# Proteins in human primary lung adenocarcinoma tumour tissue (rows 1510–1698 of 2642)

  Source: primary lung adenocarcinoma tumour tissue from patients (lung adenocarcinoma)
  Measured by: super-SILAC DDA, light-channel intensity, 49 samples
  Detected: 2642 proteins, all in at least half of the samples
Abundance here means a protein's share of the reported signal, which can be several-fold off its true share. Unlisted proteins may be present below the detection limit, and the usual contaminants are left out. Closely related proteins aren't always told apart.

| Rank | Symbol | Protein | Amount (ppm) | Detected in |
| --- | --- | --- | --- | --- |
| 1510 | PRPF40A | Pre-mRNA-processing factor 40 homolog A | 18 | 49/49 |
| 1511 | RBM4/RBM4B | RNA-binding protein 4 | 18 | 48/49 |
| 1512 | MYO1D | Unconventional myosin-Id | 18 | 34/49 |
| 1513 | NUBP2 | Cytosolic Fe-S cluster assembly factor NUBP2 | 18 | 49/49 |
| 1514 | AGFG1 | Arf-GAP domain and FG repeat-containing protein 1 | 18 | 48/49 |
| 1515 | SEPTIN10 | Septin-10 | 18 | 49/49 |
| 1516 | LSM4 | U6 snRNA-associated Sm-like protein LSm4 | 18 | 46/49 |
| 1517 | NCSTN | Nicastrin | 18 | 44/49 |
| 1518 | NEDD8 | Ubiquitin-like protein NEDD8 | 18 | 48/49 |
| 1519 | DES | Desmin | 18 | 28/49 |
| 1520 | LRBA | Lipopolysaccharide-responsive and beige-like anchor protein | 17 | 45/49 |
| 1521 | GMPPA | Mannose-1-phosphate guanylyltransferase regulatory subunit alpha | 17 | 45/49 |
| 1522 | PSMB7 | Proteasome subunit beta type-7 | 17 | 49/49 |
| 1523 | USP39 | Ubiquitin carboxyl-terminal hydrolase 39 | 17 | 49/49 |
| 1524 | MFF | Mitochondrial fission factor | 17 | 49/49 |
| 1525 | GPRC5A | Retinoic acid-induced protein 3 | 17 | 45/49 |
| 1526 | SNX5 | Sorting nexin-5 | 17 | 41/49 |
| 1527 | TIAL1/TIA1 | Nucleolysin TIAR | 17 | 46/49 |
| 1528 | PFKM | ATP-dependent 6-phosphofructokinase, muscle type | 17 | 49/49 |
| 1529 | RAB21 | Ras-related protein Rab-21 | 17 | 45/49 |
| 1530 | ANKFY1 | Rabankyrin-5 | 17 | 47/49 |
| 1531 | GNAI3 | Guanine nucleotide-binding protein G(i) subunit alpha-3 | 17 | 49/49 |
| 1532 | TCEA1 | Transcription elongation factor A protein 1 | 17 | 49/49 |
| 1533 | EPB41L3 | Band 4.1-like protein 3 | 17 | 49/49 |
| 1534 | SEPHS1 | Selenide, water dikinase 1 | 17 | 41/49 |
| 1535 | VTA1 | Vacuolar protein sorting-associated protein VTA1 homolog | 17 | 49/49 |
| 1536 | SMC1A | Structural maintenance of chromosomes protein 1A | 17 | 45/49 |
| 1537 | PTBP3 | Polypyrimidine tract-binding protein 3 | 17 | 47/49 |
| 1538 | ME1 | NADP-dependent malic enzyme | 17 | 49/49 |
| 1539 | MAT2B | Methionine adenosyltransferase 2 subunit beta | 17 | 47/49 |
| 1540 | SDF2L1 | Stromal cell-derived factor 2-like protein 1 | 17 | 41/49 |
| 1541 | PNN | Pinin | 17 | 44/49 |
| 1542 | AGK | Acylglycerol kinase, mitochondrial | 16 | 47/49 |
| 1543 | C1R | Complement C1r subcomponent | 16 | 35/49 |
| 1544 | GALNT2 | Polypeptide N-acetylgalactosaminyltransferase 2 | 16 | 45/49 |
| 1545 | PAFAH1B2 | Platelet-activating factor acetylhydrolase IB subunit alpha2 | 16 | 49/49 |
| 1546 | CDV3 | Protein CDV3 homolog | 16 | 49/49 |
| 1547 | RFTN1 | Raftlin | 16 | 44/49 |
| 1548 | MTX2 | Metaxin-2 | 16 | 45/49 |
| 1549 | SLC44A1 | Choline transporter-like protein 1 | 16 | 49/49 |
| 1550 | CARM1 | Histone-arginine methyltransferase CARM1 | 16 | 48/49 |
| 1551 | TCOF1 | Treacle protein | 16 | 49/49 |
| 1552 | CDK1 | Cyclin-dependent kinase 1 | 16 | 47/49 |
| 1553 | GPS1 | COP9 signalosome complex subunit 1 | 16 | 48/49 |
| 1554 | NDUFA13 | NADH dehydrogenase [ubiquinone] 1 alpha subcomplex subunit 13 | 16 | 46/49 |
| 1555 | DENR | Density-regulated protein | 16 | 48/49 |
| 1556 | EVPL | Envoplakin | 16 | 27/49 |
| 1557 | PTMS | Parathymosin | 16 | 41/49 |
| 1558 | RPA2 | Replication protein A 32 kDa subunit | 16 | 45/49 |
| 1559 | APOA2 | Apolipoprotein A-II | 16 | 28/49 |
| 1560 | DNAJB1 | DnaJ homolog subfamily B member 1 | 16 | 48/49 |
| 1561 | NPNT | Nephronectin | 16 | 28/49 |
| 1562 | NDUFS2 | NADH dehydrogenase [ubiquinone] iron-sulfur protein 2, mitochondrial | 16 | 38/49 |
| 1563 | SRM | Spermidine synthase | 16 | 49/49 |
| 1564 | SCRIB | Protein scribble homolog | 16 | 48/49 |
| 1565 | SIAE | Sialate O-acetylesterase | 16 | 31/49 |
| 1566 | LYPLA2 | Acyl-protein thioesterase 2 | 16 | 49/49 |
| 1567 | SEC16A | Protein transport protein Sec16A | 16 | 48/49 |
| 1568 | LSP1 | Lymphocyte-specific protein 1 | 16 | 46/49 |
| 1569 | ACOT2 | Acyl-coenzyme A thioesterase 2, mitochondrial | 16 | 47/49 |
| 1570 | MAOB | Amine oxidase [flavin-containing] B | 16 | 33/49 |
| 1571 | NDUFS8 | NADH dehydrogenase [ubiquinone] iron-sulfur protein 8, mitochondrial | 16 | 41/49 |
| 1572 | DDX39A | ATP-dependent RNA helicase DDX39A | 16 | 48/49 |
| 1573 | ATP6V0D1 | V-type proton ATPase subunit d 1 | 16 | 41/49 |
| 1574 | STK26 | Serine/threonine-protein kinase 26 | 16 | 49/49 |
| 1575 | PIN1 | Peptidyl-prolyl cis-trans isomerase NIMA-interacting 1 | 16 | 44/49 |
| 1576 | BAG3 | BAG family molecular chaperone regulator 3 | 16 | 48/49 |
| 1577 | FAHD1 | Oxaloacetate tautomerase FAHD1, mitochondrial | 15 | 48/49 |
| 1578 | AKR1B1 | Aldo-keto reductase family 1 member B1 | 15 | 49/49 |
| 1579 | LSM8 | U6 snRNA-associated Sm-like protein LSm8 | 15 | 34/49 |
| 1580 | MAP2K2 | Dual specificity mitogen-activated protein kinase kinase 2 | 15 | 47/49 |
| 1581 | UQCRQ | Cytochrome b-c1 complex subunit 8 | 15 | 39/49 |
| 1582 | HAGH | Hydroxyacylglutathione hydrolase, mitochondrial | 15 | 40/49 |
| 1583 | AHNAK2 | Protein AHNAK2 | 15 | 47/49 |
| 1584 | SH3GLB1 | Endophilin-B1 | 15 | 44/49 |
| 1585 | MTAP | S-methyl-5'-thioadenosine phosphorylase | 15 | 49/49 |
| 1586 | PSME3 | Proteasome activator complex subunit 3 | 15 | 49/49 |
| 1587 | CD47 | Leukocyte surface antigen CD47 | 15 | 33/49 |
| 1588 | SAE1 | SUMO-activating enzyme subunit 1 | 15 | 47/49 |
| 1589 | GAA | Lysosomal alpha-glucosidase | 15 | 49/49 |
| 1590 | AKR7A2 | Aflatoxin B1 aldehyde reductase member 2 | 15 | 41/49 |
| 1591 | SPAG9 | C-Jun-amino-terminal kinase-interacting protein 4 | 15 | 49/49 |
| 1592 | SNW1 | SNW domain-containing protein 1 | 15 | 47/49 |
| 1593 | CCDC6 | Coiled-coil domain-containing protein 6 | 15 | 43/49 |
| 1594 | NCLN | BOS complex subunit NCLN | 15 | 38/49 |
| 1595 | HDHD5 | Haloacid dehalogenase-like hydrolase domain-containing 5 | 15 | 49/49 |
| 1596 | CCAR1 | Cell division cycle and apoptosis regulator protein 1 | 15 | 47/49 |
| 1597 | NME3 | Nucleoside diphosphate kinase 3 | 15 | 43/49 |
| 1598 | CTPS1 | CTP synthase 1 | 15 | 49/49 |
| 1599 | PGM2 | Phosphopentomutase | 15 | 49/49 |
| 1600 | NUP88 | Nuclear pore complex protein Nup88 | 15 | 47/49 |
| 1601 | EIF2AK2 | Interferon-induced, double-stranded RNA-activated protein kinase | 15 | 46/49 |
| 1602 | THUMPD1 | THUMP domain-containing protein 1 | 15 | 49/49 |
| 1603 | GSTM3 | Glutathione S-transferase Mu 3 | 15 | 49/49 |
| 1604 | PPP1CC | Serine/threonine-protein phosphatase PP1-gamma catalytic subunit | 15 | 48/49 |
| 1605 | TSNAX | Translin-associated protein X | 15 | 49/49 |
| 1606 | BROX | BRO1 domain-containing protein BROX | 14 | 40/49 |
| 1607 | FIP1L1 | Pre-mRNA 3'-end-processing factor FIP1 | 14 | 49/49 |
| 1608 | COPG2 | Coatomer subunit gamma-2 | 14 | 38/49 |
| 1609 | TIMM9 | Mitochondrial import inner membrane translocase subunit Tim9 | 14 | 45/49 |
| 1610 | DRG1 | Developmentally-regulated GTP-binding protein 1 | 14 | 48/49 |
| 1611 | COX7A2L | Cytochrome c oxidase subunit 7A2-like, mitochondrial | 14 | 43/49 |
| 1612 | ASPN | Asporin | 14 | 30/49 |
| 1613 | ACOT13 | Acyl-coenzyme A thioesterase 13 | 14 | 42/49 |
| 1614 | PLD3 | 5'-3' exonuclease PLD3 | 14 | 28/49 |
| 1615 | NOP2 | 28S rRNA (cytosine(4447)-C(5))-methyltransferase | 14 | 49/49 |
| 1616 | UMPS | Uridine 5'-monophosphate synthase | 14 | 48/49 |
| 1617 | DPY30 | Protein dpy-30 homolog | 14 | 49/49 |
| 1618 | GNS | N-acetylglucosamine-6-sulfatase | 14 | 49/49 |
| 1619 | NUP210 | Nuclear pore membrane glycoprotein 210 | 14 | 46/49 |
| 1620 | LMCD1 | LIM and cysteine-rich domains protein 1 | 14 | 31/49 |
| 1621 | ALDH16A1 | Aldehyde dehydrogenase family 16 member A1 | 14 | 41/49 |
| 1622 | GNA13 | Guanine nucleotide-binding protein subunit alpha-13 | 14 | 46/49 |
| 1623 | PDCD10 | Programmed cell death protein 10 | 14 | 47/49 |
| 1624 | RAD50 | DNA repair protein RAD50 | 14 | 44/49 |
| 1625 | RCN2 | Reticulocalbin-2 | 14 | 44/49 |
| 1626 | LANCL1 | Glutathione S-transferase LANCL1 | 14 | 42/49 |
| 1627 | PIN4 | Peptidyl-prolyl cis-trans isomerase NIMA-interacting 4 | 14 | 47/49 |
| 1628 | SH3KBP1 | SH3 domain-containing kinase-binding protein 1 | 14 | 49/49 |
| 1629 | DDX46 | Probable ATP-dependent RNA helicase DDX46 | 14 | 47/49 |
| 1630 | UFD1 | Ubiquitin recognition factor in ER-associated degradation protein 1 | 14 | 49/49 |
| 1631 | GPX4 | Phospholipid hydroperoxide glutathione peroxidase GPX4 | 14 | 31/49 |
| 1632 | SYNGR2 | Synaptogyrin-2 | 14 | 36/49 |
| 1633 | IPO9 | Importin-9 | 14 | 49/49 |
| 1634 | PFDN2 | Prefoldin subunit 2 | 14 | 47/49 |
| 1635 | BACC1 | BPTF-associated chromatin complex component 1 | 13 | 38/49 |
| 1636 | MNDA | Myeloid cell nuclear differentiation antigen | 13 | 37/49 |
| 1637 | SOD1 | Superoxide dismutase [Cu-Zn] | 13 | 49/49 |
| 1638 | FXR1 | RNA-binding protein FXR1 | 13 | 48/49 |
| 1639 | MRTO4 | mRNA turnover protein 4 homolog | 13 | 47/49 |
| 1640 | UTRN | Utrophin | 13 | 38/49 |
| 1641 | MYADM | Myeloid-associated differentiation marker | 13 | 33/49 |
| 1642 | OSBP | Oxysterol-binding protein 1 | 13 | 41/49 |
| 1643 | ECPAS | Proteasome adapter and scaffold protein ECM29 | 13 | 48/49 |
| 1644 | PDS5A | Sister chromatid cohesion protein PDS5 homolog A | 13 | 48/49 |
| 1645 | COASY | Bifunctional coenzyme A synthase | 13 | 44/49 |
| 1646 | SERPINC1 | Antithrombin-III | 13 | 41/49 |
| 1647 | P3H1 | Prolyl 3-hydroxylase 1 | 13 | 48/49 |
| 1648 | PDCD4 | Programmed cell death protein 4 | 13 | 43/49 |
| 1649 | SELENOF | Selenoprotein F | 13 | 43/49 |
| 1650 | MYO1F | Unconventional myosin-If | 13 | 42/49 |
| 1651 | MYBBP1A | Myb-binding protein 1A | 13 | 49/49 |
| 1652 | HRG | Histidine-rich glycoprotein | 13 | 37/49 |
| 1653 | CLTB | Clathrin light chain B | 13 | 44/49 |
| 1654 | STAT2 | Signal transducer and activator of transcription 2 | 13 | 38/49 |
| 1655 | C1QB | Complement C1q subcomponent subunit B | 13 | 30/49 |
| 1656 | ISOC1 | Isochorismatase domain-containing protein 1 | 13 | 41/49 |
| 1657 | MAGT1 | Dolichyl-diphosphooligosaccharide--protein glycosyltransferase subunit MAGT1 | 13 | 37/49 |
| 1658 | SKIC8 | Superkiller complex protein 8 | 13 | 48/49 |
| 1659 | HEBP1 | Heme-binding protein 1 | 13 | 47/49 |
| 1660 | P4HA2 | Prolyl 4-hydroxylase subunit alpha-2 | 13 | 32/49 |
| 1661 | SRC | Proto-oncogene tyrosine-protein kinase Src | 13 | 47/49 |
| 1662 | TRAM1 | Translocating chain-associated membrane protein 1 | 12 | 39/49 |
| 1663 | ITGB5 | Integrin beta-5 | 12 | 43/49 |
| 1664 | DYNLT1 | Dynein light chain Tctex-type 1 | 12 | 47/49 |
| 1665 | GNAQ | Guanine nucleotide-binding protein G(q) subunit alpha | 12 | 42/49 |
| 1666 | CHMP5 | Charged multivesicular body protein 5 | 12 | 45/49 |
| 1667 | SEC11A | Signal peptidase complex catalytic subunit SEC11A | 12 | 43/49 |
| 1668 | ALDH5A1 | Succinate-semialdehyde dehydrogenase, mitochondrial | 12 | 28/49 |
| 1669 | PPME1 | Protein phosphatase methylesterase 1 | 12 | 46/49 |
| 1670 | ACTR1B | Beta-centractin | 12 | 39/49 |
| 1671 | AIP | AH receptor-interacting protein | 12 | 43/49 |
| 1672 | SEC24A | Protein transport protein Sec24A | 12 | 44/49 |
| 1673 | UFC1 | Ubiquitin-fold modifier-conjugating enzyme 1 | 12 | 47/49 |
| 1674 | RDH11 | Retinol dehydrogenase 11 | 12 | 46/49 |
| 1675 | AUP1 | Lipid droplet-regulating VLDL assembly factor AUP1 | 12 | 45/49 |
| 1676 | SUMO1 | Small ubiquitin-related modifier 1 | 12 | 43/49 |
| 1677 | MRPL4 | Large ribosomal subunit protein uL4m | 12 | 46/49 |
| 1678 | XPO7 | Exportin-7 | 12 | 48/49 |
| 1679 | PTPN11 | Tyrosine-protein phosphatase non-receptor type 11 | 12 | 49/49 |
| 1680 | DDT/DDTL | D-dopachrome decarboxylase | 12 | 49/49 |
| 1681 | NCBP1 | Nuclear cap-binding protein subunit 1 | 12 | 47/49 |
| 1682 | RUSF1 | RUS family member 1 | 12 | 43/49 |
| 1683 | PLOD2 | Procollagen-lysine,2-oxoglutarate 5-dioxygenase 2 | 12 | 47/49 |
| 1684 | RMDN3 | Regulator of microtubule dynamics protein 3 | 12 | 41/49 |
| 1685 | SLC2A3/SLC2A14 | Solute carrier family 2, facilitated glucose transporter member 3 | 12 | 47/49 |
| 1686 | TIMM8A | Mitochondrial import inner membrane translocase subunit Tim8 A | 12 | 46/49 |
| 1687 | CTSS | Cathepsin S | 12 | 28/49 |
| 1688 | TMED5 | Transmembrane emp24 domain-containing protein 5 | 12 | 47/49 |
| 1689 | MAP1S | Microtubule-associated protein 1S | 12 | 34/49 |
| 1690 | ACP1 | Low molecular weight phosphotyrosine protein phosphatase | 12 | 49/49 |
| 1691 | ALDH3A1 | Aldehyde dehydrogenase, dimeric NADP-preferring | 12 | 48/49 |
| 1692 | AFG3L2 | Mitochondrial inner membrane m-AAA protease component AFG3L2 | 12 | 46/49 |
| 1693 | SCO1 | Protein SCO1 homolog, mitochondrial | 12 | 39/49 |
| 1694 | RPRD1B | Regulation of nuclear pre-mRNA domain-containing protein 1B | 12 | 36/49 |
| 1695 | DPP7 | Dipeptidyl peptidase 2 | 12 | 41/49 |
| 1696 | FLOT2 | Flotillin-2 | 12 | 37/49 |
| 1697 | TRIP6 | Thyroid receptor-interacting protein 6 | 12 | 44/49 |
| 1698 | DNAJC10 | DnaJ homolog subfamily C member 10 | 12 | 48/49 |